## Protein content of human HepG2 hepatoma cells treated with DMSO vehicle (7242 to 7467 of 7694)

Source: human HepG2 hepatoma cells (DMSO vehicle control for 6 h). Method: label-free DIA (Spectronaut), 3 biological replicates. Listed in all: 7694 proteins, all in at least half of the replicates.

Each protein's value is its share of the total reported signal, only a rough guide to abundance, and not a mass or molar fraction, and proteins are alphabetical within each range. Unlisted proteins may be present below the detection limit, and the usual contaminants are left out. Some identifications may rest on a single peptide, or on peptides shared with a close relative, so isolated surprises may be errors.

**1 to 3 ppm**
gene,accession
ABCB4,P21439
ABCC10,Q5T3U5
ABCG2,Q9UNQ0
ACBD7,Q8N6N7
ACD,Q96AP0
ACOT2,P49753
ACSL6,Q9UKU0
ACVR1B,P36896
ACVR2A,P27037
ADCY9,O60503
AKAP11,Q9UKA4
AKAP12,Q02952
ALDOB,P05062
ALKBH3,Q96Q83
ALKBH8,Q96BT7
ANKRD27,Q96NW4
ANTXR2,P58335
AP5B1,Q2VPB7
ARHGAP29,Q52LW3
ARL14EP,Q8N8R7
ASB6,Q9NWX5
BCORL1,Q5H9F3
BIRC5,O15392
BLOC1S6,Q9UL45
BLTP2,Q14667
BRCA2,P51587
BTD,P43251
BTRC,Q9Y297
CACUL1,Q86Y37
CCM2,Q9BSQ5
CCN5,O76076
CCNE1,P24864
CDIN1,Q9Y2V0
CDK17,Q00537
CENPM,Q9NSP4
CENPO,Q9BU64
CEP44,Q9C0F1
CEP63,Q96MT8
CFAP36,Q96G28
CFAP74,Q9C0B2
CFAP97,Q9P2B7
CFLAR,O15519
CGN,Q9P2M7
CHCHD10,Q8WYQ3
CHFR,Q96EP1
CNK3/IPCEF1/CNKSR3,G9CGD6
CNTROB,Q8N137
CRCP,O75575
CTNND2,Q9UQB3
DCUN1D4,Q92564
DENND4A,Q7Z401
DEPTOR,Q8TB45
DHX32,Q7L7V1
DMXL2,Q8TDJ6
DOT1L,Q8TEK3
DPH7,Q9BTV6
ENC1,O14682
ERN1,O75460
ETV3,P41162
ETV6,P41212
EVPL,Q92817
FAM174A,Q8TBP5
FAM193B,Q96PV7
FAM234A,Q9H0X4
FAM53C,Q9NYF3
FANCA,O15360
FBXW9,Q5XUX1
FLVCR2,Q9UPI3
FUNDC1,Q8IVP5
GATAD1,Q8WUU5
GGACT,Q9BVM4
GLCCI1,Q86VQ1
GNG7,O60262
GPS2,Q13227
GRAMD4,Q6IC98
GRK3,P35626
H1-1,Q02539
HACE1,Q8IYU2
HEMK2,Q9Y5N5
HGH1,Q9BTY7
HIP1,O00291
HMGXB4,Q9UGU5
HYPK,Q9NX55
INIP,Q9NRY2
INO80B,Q9C086
INSIG2,Q9Y5U4
ITGB3BP,Q13352
JRK,O75564
KIF2B,Q8N4N8
KLHL25,Q9H0H3
KPTN,Q9Y664
LIPT2,A6NK58
LRRC42,Q9Y546
MAPDA,Q6DHV7
MAPK12,P53778
MBTPS1,Q14703
MCM9,Q9NXL9
MDM2,Q00987
MED22,Q15528
MED28,Q9H204
MEGF8,Q7Z7M0
MFSD3,Q96ES6
MFSD8,Q8NHS3
MIGA1,Q8NAN2
MIGA2,Q7L4E1
MNT,Q99583
MOB3A,Q96BX8
MPLKIP,Q8TAP9
MSX1,P28360
MUSTN1,Q8IVN3
NAT9,Q9BTE0
NBEA,Q8NFP9
NDFIP1,Q9BT67
NET1,Q7Z628
NF1,P21359
NFIX,Q14938
NFKBIL1,Q9UBC1
NFX1,Q12986
NINJ1,Q92982
NME2P1,O60361
NPVF,Q9HCQ7
NR2C1,P13056
PAGR1,Q9BTK6
PARD6G,Q9BYG4
PCNX3,Q9H6A9
PDE8A,O60658
PEA15,Q15121
PEAK1,Q9H792
PFKP,Q01813
PHF12,Q96QT6
PIGW,Q7Z7B1
PIP5K1C,O60331
PKMYT1,Q99640
PLEKHO2,Q8TD55
POGK,Q9P215
POLR3GL,Q9BT43
PRDM15,P57071
PTPRN2,Q92932
RAB15,P59190
RAPGEF2,Q9Y4G8
RASAL2,Q9UJF2
RB1CC1,Q8TDY2
RBL1,P28749
RBM48,Q5RL73
RCHY1,Q96PM5
RGS12,O14924
RIPK4,P57078
RNF181,Q9P0P0
RNF8,O76064
RPS6KC1,Q96S38
RTTN,Q86VV8
RWDD2B,P57060
RXYLT1,Q9Y2B1
SCAI,Q8N9R8
SCRN3,Q0VDG4
SELENOF,O60613
SESN1,Q9Y6P5
SETD1B,Q9UPS6
SGO2,Q562F6
SHC2,P98077
SIK2,Q9H0K1
SIPA1L1,O43166
SLC17A9,Q9BYT1
SLC22A10,Q63ZE4
SLC25A26,Q70HW3
SLC35C2,Q9NQQ7
SLC35D1,Q9NTN3
SLC35F2,Q8IXU6
SLC39A9,Q9NUM3
SLC66A2,Q8N2U9
SLC6A6,P31641
SLF2,Q8IX21
SMPDL3A,Q92484
SMUG1,Q53HV7
SNAPC1,Q16533
SNX21,Q969T3
SP100,P23497
STARD3,Q14849
SUPT3H,O75486
TAF10,Q12962
TAF1B,Q53T94
TCP11L1,Q9NUJ3
TEKTL1,Q8IYK2
TENT2,Q6PIY7
TEPSIN,Q96N21
TMCO3,Q6UWJ1
TMCO6,Q96DC7
TMEM161A,Q9NX61
TNFRSF10A,O00220
TOB2,Q14106
TOPORS,Q9NS56
TRIM5,Q9C035
TROAP,Q12815
TRPV2,Q9Y5S1
TSGA10,Q9BZW7
TTLL4,Q14679
TTPA,P49638
TTYH3,Q9C0H2
TUBA4A,P68366
TUBE1,Q9UJT0
USB1,Q9BQ65
USP31,Q70CQ4
USP6,P35125
USP9Y,O00507
WDR62,O43379
WDR7,Q9Y4E6
WHR1,P49842
WRAP73,Q9P2S5
ZBTB1,Q9Y2K1
ZBTB14,O43829
ZCCHC14,Q8WYQ9
ZFC3H1,O60293
ZNF131,P52739
ZNF264,O43296
ZNF275,Q9NSD4
ZNF276,Q8N554
ZNF316,A6NFI3
ZNF41,P51814
ZNF444,Q8N0Y2
ZNF468,Q5VIY5
ZNF544,Q6NX49
ZNF573,Q86YE8
ZNF672,Q499Z4
ZNF691,Q5VV52
ZNF761,Q86XN6
ZNF799/ZNF443,Q96GE5